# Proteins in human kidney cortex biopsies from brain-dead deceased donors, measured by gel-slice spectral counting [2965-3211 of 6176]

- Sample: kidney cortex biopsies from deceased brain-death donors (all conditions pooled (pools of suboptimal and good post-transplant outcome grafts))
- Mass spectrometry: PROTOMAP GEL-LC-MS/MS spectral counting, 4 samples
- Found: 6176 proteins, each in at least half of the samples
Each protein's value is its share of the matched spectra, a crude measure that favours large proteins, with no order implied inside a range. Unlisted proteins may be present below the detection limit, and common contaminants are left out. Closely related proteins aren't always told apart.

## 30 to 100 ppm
- AACS (Acetoacetyl-CoA synthetase) [Q86V21]
- AASDHPPT (L-aminoadipate-semialdehyde dehydrogenase-phosphopantetheinyl transferase) [Q9NRN7]
- ABCA8 (ABC-type organic anion transporter ABCA8) [O94911]
- ABHD16A (Phosphatidylserine lipase ABHD16A) [O95870]
- ABRAXAS2 (BRISC complex subunit Abraxas 2) [Q15018]
- ACIN1 (Apoptotic chromatin condensation inducer in the nucleus) [Q9UKV3]
- ACP6 (Lysophosphatidic acid phosphatase type 6) [Q9NPH0]
- ACTR1B (Beta-centractin) [P42025]
- ADO (2-aminoethanethiol dioxygenase) [Q96SZ5]
- AKAP1 (A-kinase anchor protein 1, mitochondrial) [Q92667]
- AKR1C1 (Aldo-keto reductase family 1 member C1) [Q04828]
- ALG2 (Alpha-1,3/1,6-mannosyltransferase ALG2) [Q9H553]
- ANKS4B (Ankyrin repeat and SAM domain-containing protein 4B) [Q8N8V4]
- ANP32E (Acidic leucine-rich nuclear phosphoprotein 32 family member E) [Q9BTT0]
- AP1G2 (AP-1 complex subunit gamma-like 2) [O75843]
- AP2S1 (AP-2 complex subunit sigma) [P53680]
- ARAF (Serine/threonine-protein kinase A-Raf) [P10398]
- ARHGAP35 (Rho GTPase-activating protein 35) [Q9NRY4]
- ARMC1 (Armadillo repeat-containing protein 1) [Q9NVT9]
- ARVCF (Splicing regulator ARVCF) [O00192]
- ASAP2 (Arf-GAP with SH3 domain, ANK repeat and PH domain-containing protein 2) [O43150]
- ATL2 (Atlastin-2) [Q8NHH9]
- ATOX1 (Copper transport protein ATOX1) [O00244]
- ATP6V0C (V-type proton ATPase 16 kDa proteolipid subunit c) [P27449]
- ATXN2 (Ataxin-2) [Q99700]
- BCR (Breakpoint cluster region protein) [P11274]
- BPNT2 (Golgi-resident adenosine 3',5'-bisphosphate 3'-phosphatase) [Q9NX62]
- BTF3L4 (Transcription factor BTF3 homolog 4) [Q96K17]
- C2 (Complement C2) [P06681]
- CADM1 (Cell adhesion molecule 1) [Q9BY67]
- CASP6 (Caspase-6) [P55212]
- CAVIN3 (Caveolae-associated protein 3) [Q969G5]
- CC2D1B (Coiled-coil and C2 domain-containing protein 1B) [Q5T0F9]
- CDC73 (Parafibromin) [Q6P1J9]
- CEMIP2 (Cell surface hyaluronidase CEMIP2) [Q9UHN6]
- CENPV (Centromere protein V) [Q7Z7K6]
- CERS2 (Ceramide synthase 2) [Q96G23]
- CES1 (Liver carboxylesterase 1) [P23141]
- CHMP1B (Charged multivesicular body protein 1b) [Q7LBR1]
- CHMP4B (Charged multivesicular body protein 4b) [Q9H444]
- CHMP5 (Charged multivesicular body protein 5) [Q9NZZ3]
- CLDN3 (Claudin-3) [O15551]
- CLEC18B (C-type lectin domain family 18 member B) [Q6UXF7]
- CMC1 (COX assembly mitochondrial protein homolog) [Q7Z7K0]
- CNPY3 (Protein canopy homolog 3) [Q9BT09]
- COA4 (Cytochrome c oxidase assembly factor 4 homolog, mitochondrial) [Q9NYJ1]
- COG5 (Conserved oligomeric Golgi complex subunit 5) [Q9UP83]
- COLGALT1 (Procollagen galactosyltransferase 1) [Q8NBJ5]
- COMMD1 (COMM domain-containing protein 1) [Q8N668]
- COPS3 (COP9 signalosome complex subunit 3) [Q9UNS2]
- CROT (Peroxisomal carnitine O-octanoyltransferase) [Q9UKG9]
- CRYZL1 (Quinone oxidoreductase-like protein 1) [O95825]
- CTSG (Cathepsin G) [P08311]
- CYGB (Cytoglobin) [Q8WWM9]
- DDI2 (Protein DDI1 homolog 2) [Q5TDH0]
- DEPTOR (DEP domain-containing mTOR-interacting protein) [Q8TB45]
- DPP9 (Dipeptidyl peptidase 9) [Q86TI2]
- EFL1 (Elongation factor-like GTPase 1) [Q7Z2Z2]
- EIF3G (Eukaryotic translation initiation factor 3 subunit G) [O75821]
- EMC7 (Endoplasmic reticulum membrane protein complex subunit 7) [Q9NPA0]
- ENO2 (Gamma-enolase) [P09104]
- FAAH (Fatty-acid amide hydrolase 1) [O00519]
- FBP2 (Fructose-1,6-bisphosphatase isozyme 2) [O00757]
- FKBP9 (Peptidyl-prolyl cis-trans isomerase FKBP9) [O95302]
- FLRT3 (Leucine-rich repeat transmembrane protein FLRT3) [Q9NZU0]
- FMNL2 (Formin-like protein 2) [Q96PY5]
- FNDC3A (Fibronectin type-III domain-containing protein 3A) [Q9Y2H6]
- FOXK1 (Forkhead box protein K1) [P85037]
- GBP2 (Guanylate-binding protein 2) [P32456]
- GCAT (2-amino-3-ketobutyrate coenzyme A ligase, mitochondrial) [O75600]
- GGA2 (ADP-ribosylation factor-binding protein GGA2) [Q9UJY4]
- GIT2 (ARF GTPase-activating protein GIT2) [Q14161]
- GLUD2 (Glutamate dehydrogenase 2, mitochondrial) [P49448]
- GNB4 (Guanine nucleotide-binding protein subunit beta-4) [Q9HAV0]
- GNPDA2 (Glucosamine-6-phosphate deaminase 2) [Q8TDQ7]
- GOLPH3 (Golgi phosphoprotein 3) [Q9H4A6]
- GPAT3 (Glycerol-3-phosphate acyltransferase 3) [Q53EU6]
- GRK2 (Beta-adrenergic receptor kinase 1) [P25098]
- GTPBP1 (GTP-binding protein 1) [O00178]
- GUF1 (Translation factor GUF1, mitochondrial) [Q8N442]
- HARS2 (Histidine--tRNA ligase, mitochondrial) [P49590]
- HDGFL2 (Hepatoma-derived growth factor-related protein 2) [Q7Z4V5]
- HECTD1 (E3 ubiquitin-protein ligase HECTD1) [Q9ULT8]
- HNRNPLL (Heterogeneous nuclear ribonucleoprotein L-like) [Q8WVV9]
- IFT27 (Intraflagellar transport protein 27 homolog) [Q9BW83]
- IGF1R (Insulin-like growth factor 1 receptor) [P08069]
- ITPA (Inosine triphosphate pyrophosphatase) [Q9BY32]
- JAGN1 (Protein jagunal homolog 1) [Q8N5M9]
- JCHAIN (Immunoglobulin J chain) [P01591]
- KIRREL1 (Kin of IRRE-like protein 1) [Q96J84]
- KPNA4 (Importin subunit alpha-3) [O00629]
- LAMTOR3 (Ragulator complex protein LAMTOR3) [Q9UHA4]
- LAMTOR4 (Ragulator complex protein LAMTOR4) [Q0VGL1]
- LMTK2 (Serine/threonine-protein kinase LMTK2) [Q8IWU2]
- LRSAM1 (E3 ubiquitin-protein ligase LRSAM1) [Q6UWE0]
- LSM4 (U6 snRNA-associated Sm-like protein LSm4) [Q9Y4Z0]
- LSM6 (U6 snRNA-associated Sm-like protein LSm6) [P62312]
- LYRM4 (LYR motif-containing protein 4) [Q9HD34]
- MAGOHB (Protein mago nashi homolog 2) [Q96A72]
- MARS2 (Methionine--tRNA ligase, mitochondrial) [Q96GW9]
- MBNL1 (Muscleblind-like protein 1) [Q9NR56]
- MCU (Calcium uniporter protein, mitochondrial) [Q8NE86]
- MCUR1 (Mitochondrial calcium uniporter regulator 1) [Q96AQ8]
- MGMT (Methylated-DNA--protein-cysteine methyltransferase) [P16455]
- MOB4 (MOB-like protein phocein) [Q9Y3A3]
- MPP1 (55 kDa erythrocyte membrane protein) [Q00013]
- MRM3 (rRNA methyltransferase 3, mitochondrial) [Q9HC36]
- MROH1 (Maestro heat-like repeat-containing protein family member 1) [Q8NDA8]
- MRPL49 (Large ribosomal subunit protein mL49) [Q13405]
- MRPL55 (Large ribosomal subunit protein mL55) [Q7Z7F7]
- MRPL9 (Large ribosomal subunit protein bL9m) [Q9BYD2]
- MRPS30 (Large ribosomal subunit protein mL65) [Q9NP92]
- MX1 (Interferon-induced GTP-binding protein Mx1) [P20591]
- MYO1E (Unconventional myosin-Ie) [Q12965]
- NAA10 (N-alpha-acetyltransferase 10) [P41227]
- NAAA (N-acylethanolamine-hydrolyzing acid amidase) [Q02083]
- NBN (Nibrin) [O60934]
- NCKIPSD (NCK-interacting protein with SH3 domain) [Q9NZQ3]
- NCOR1 (Nuclear receptor corepressor 1) [O75376]
- NCSTN (Nicastrin) [Q92542]
- NDUFAF7 (Protein arginine methyltransferase NDUFAF7, mitochondrial) [Q7L592]
- NECAP2 (Adaptin ear-binding coat-associated protein 2) [Q9NVZ3]
- NECTIN2 (Nectin-2) [Q92692]
- NEO1 (Neogenin) [Q92859]
- NEU1 (Sialidase-1) [Q99519]
- NF2 (Merlin) [P35240]
- NMNAT3 (Nicotinamide/nicotinic acid mononucleotide adenylyltransferase 3) [Q96T66]
- NPHS1 (Nephrin) [O60500]
- NRBP1 (Nuclear receptor-binding protein) [Q9UHY1]
- NT5E (5'-nucleotidase) [P21589]
- NUMB (Protein numb homolog) [P49757]
- NUP188 (Nucleoporin NUP188) [Q5SRE5]
- OARD1 (ADP-ribose glycohydrolase OARD1) [Q9Y530]
- OGA (Protein O-GlcNAcase) [O60502]
- OGFR (Opioid growth factor receptor) [Q9NZT2]
- OMA1 (Metalloendopeptidase OMA1, mitochondrial) [Q96E52]
- OSGEP (tRNA N6-adenosine threonylcarbamoyltransferase) [Q9NPF4]
- OSTC (Oligosaccharyltransferase complex subunit OSTC) [Q9NRP0]
- OXA1L (Mitochondrial inner membrane protein OXA1L) [Q15070]
- OXR1 (Oxidation resistance protein 1) [Q8N573]
- PARD6B (Partitioning defective 6 homolog beta) [Q9BYG5]
- PARP14 (Protein mono-ADP-ribosyltransferase PARP14) [Q460N5]
- PAXX (Protein PAXX) [Q9BUH6]
- PDE4DIP (Myomegalin) [Q5VU43]
- PDS5B (Sister chromatid cohesion protein PDS5 homolog B) [Q9NTI5]
- PDSS2 (All trans-polyprenyl-diphosphate synthase PDSS2) [Q86YH6]
- PFDN5 (Prefoldin subunit 5) [Q99471]
- PGP (Glycerol-3-phosphate phosphatase) [A6NDG6]
- PHF5A (PHD finger-like domain-containing protein 5A) [Q7RTV0]
- PHYHIPL (Phytanoyl-CoA hydroxylase-interacting protein-like) [Q96FC7]
- PIGS (GPI-anchor transamidase component PIGS) [Q96S52]
- PIGT (GPI-anchor transamidase component PIGT) [Q969N2]
- PIN4 (Peptidyl-prolyl cis-trans isomerase NIMA-interacting 4) [Q9Y237]
- PIP4K2A (Phosphatidylinositol 5-phosphate 4-kinase type-2 alpha) [P48426]
- PLA2G4A (Cytosolic phospholipase A2) [P47712]
- PLA2G4F (Cytosolic phospholipase A2 zeta) [Q68DD2]
- PLEKHF2 (Pleckstrin homology domain-containing family F member 2) [Q9H8W4]
- PLXDC2 (Plexin domain-containing protein 2) [Q6UX71]
- POLR2H (DNA-directed RNA polymerases I, II, and III subunit RPABC3) [P52434]
- PPFIA1 (Liprin-alpha-1) [Q13136]
- PPID (Peptidyl-prolyl cis-trans isomerase D) [Q08752]
- PPIL1 (Peptidyl-prolyl cis-trans isomerase-like 1) [Q9Y3C6]
- PPP6R2 (Serine/threonine-protein phosphatase 6 regulatory subunit 2) [O75170]
- PRKRA (Interferon-inducible double-stranded RNA-dependent protein kinase activator A) [O75569]
- PRRC2A (Protein PRRC2A) [P48634]
- PSME3 (Proteasome activator complex subunit 3) [P61289]
- PTPMT1 (Phosphatidylglycerophosphatase and protein-tyrosine phosphatase 1) [Q8WUK0]
- PTPRA (Receptor-type tyrosine-protein phosphatase alpha) [P18433]
- PTPRD (Receptor-type tyrosine-protein phosphatase delta) [P23468]
- PTPRJ (Receptor-type tyrosine-protein phosphatase eta) [Q12913]
- PTRHD1 (Putative peptidyl-tRNA hydrolase PTRHD1) [Q6GMV3]
- PUDP (Pseudouridine-5'-phosphatase) [Q08623]
- PUS1 (Pseudouridylate synthase 1 homolog) [Q9Y606]
- PYGM (Glycogen phosphorylase, muscle form) [P11217]
- PYM1 (Partner of Y14 and mago) [Q9BRP8]
- Q6ZSR9 (Uncharacterized protein FLJ45252)
- RAB11FIP3 (Rab11 family-interacting protein 3) [O75154]
- RAB24 (Ras-related protein Rab-24) [Q969Q5]
- RAB25 (Ras-related protein Rab-25) [P57735]
- RALA (Ras-related protein Ral-A) [P11233]
- RANBP3 (Ran-binding protein 3) [Q9H6Z4]
- RAP1GDS1 (Rap1 GTPase-GDP dissociation stimulator 1) [P52306]
- RAP2A (Ras-related protein Rap-2a) [P10114]
- RASAL1 (RasGAP-activating-like protein 1) [O95294]
- RCC1 (Regulator of chromosome condensation) [P18754]
- RCN1 (Reticulocalbin-1) [Q15293]
- REG1A (Lithostathine-1-alpha) [P05451]
- RELA (Transcription factor p65) [Q04206]
- RIPK1 (Receptor-interacting serine/threonine-protein kinase 1) [Q13546]
- RNF170 (E3 ubiquitin-protein ligase RNF170) [Q96K19]
- RNF40 (E3 ubiquitin-protein ligase BRE1B) [O75150]
- RPA2 (Replication protein A 32 kDa subunit) [P15927]
- RPRD2 (Regulation of nuclear pre-mRNA domain-containing protein 2) [Q5VT52]
- S100A1 (Protein S100-A1) [P23297]
- S100A16 (Protein S100-A16) [Q96FQ6]
- SBF1 (Myotubularin-related protein 5) [O95248]
- SDCBP (Syntenin-1) [O00560]
- SEC14L1 (SEC14-like protein 1) [Q92503]
- SEC24A (Protein transport protein Sec24A) [O95486]
- SEMA4D (Semaphorin-4D) [Q92854]
- SGSH (N-sulphoglucosamine sulphohydrolase) [P51688]
- SKIC8 (Superkiller complex protein 8) [Q9GZS3]
- SLC12A3 (Solute carrier family 12 member 3) [P55017]
- SLC22A4 (Solute carrier family 22 member 4) [Q9H015]
- SLC25A35 (Solute carrier family 25 member 35) [Q3KQZ1]
- SLC35B2 (Adenosine 3'-phospho 5'-phosphosulfate transporter 1) [Q8TB61]
- SLC6A13 (Sodium- and chloride-dependent GABA transporter 2) [Q9NSD5]
- SLMAP (Sarcolemmal membrane-associated protein) [Q14BN4]
- SMARCE1 (SWI/SNF-related matrix-associated actin-dependent regulator of chromatin subfamily E member 1) [Q969G3]
- SNAP29 (Synaptosomal-associated protein 29) [O95721]
- SNCG (Gamma-synuclein) [O76070]
- SPATS2L (SPATS2-like protein) [Q9NUQ6]
- SPP1 (Osteopontin) [P10451]
- SQSTM1 (Sequestosome-1) [Q13501]
- STAM2 (Signal transducing adapter molecule 2) [O75886]
- STK3 (Serine/threonine-protein kinase 3) [Q13188]
- SUGP2 (SURP and G-patch domain-containing protein 2) [Q8IX01]
- TAF15 (TATA-binding protein-associated factor 2N) [Q92804]
- TAPBP (Tapasin) [O15533]
- TBC1D17 (TBC1 domain family member 17) [Q9HA65]
- TFB2M (Dimethyladenosine transferase 2, mitochondrial) [Q9H5Q4]
- THAP4 (Peroxynitrite isomerase THAP4) [Q8WY91]
- TMED5 (Transmembrane emp24 domain-containing protein 5) [Q9Y3A6]
- TMEM120A (Transmembrane protein 120A) [Q9BXJ8]
- TMEM214 (Transmembrane protein 214) [Q6NUQ4]
- TOM1L2 (TOM1-like protein 2) [Q6ZVM7]
- TOMM34 (Mitochondrial import receptor subunit TOM34) [Q15785]
- TP53RK (EKC/KEOPS complex subunit TP53RK) [Q96S44]
- TPCN1 (Two pore channel protein 1) [Q9ULQ1]
- TRA2B (Transformer-2 protein homolog beta) [P62995]
- TTC7B (Tetratricopeptide repeat protein 7B) [Q86TV6]
- TTC9C (Tetratricopeptide repeat protein 9C) [Q8N5M4]
- TXLNA (Alpha-taxilin) [P40222]
- TXNDC12 (Thioredoxin domain-containing protein 12) [O95881]
- U2AF2 (Splicing factor U2AF 65 kDa subunit) [P26368]
- UBA7 (Ubiquitin-like modifier-activating enzyme 7) [P41226]
- UBE2O ((E3-independent) E2 ubiquitin-conjugating enzyme) [Q9C0C9]
- UBL4A (Ubiquitin-like protein 4A) [P11441]
- UBXN6 (UBX domain-containing protein 6) [Q9BZV1]
- VPS26B (Vacuolar protein sorting-associated protein 26B) [Q4G0F5]
- WASH3P (Putative WAS protein family homolog 3) [C4AMC7]
- WBP2 (WW domain-binding protein 2) [Q969T9]
- WDFY1 (WD repeat and FYVE domain-containing protein 1) [Q8IWB7]
- WDR82 (WD repeat-containing protein 82) [Q6UXN9]
- YAP1 (Transcriptional coactivator YAP1) [P46937]
- YME1L1 (ATP-dependent zinc metalloprotease YME1L1) [Q96TA2]
- ZC3H14 (Zinc finger CCCH domain-containing protein 14) [Q6PJT7]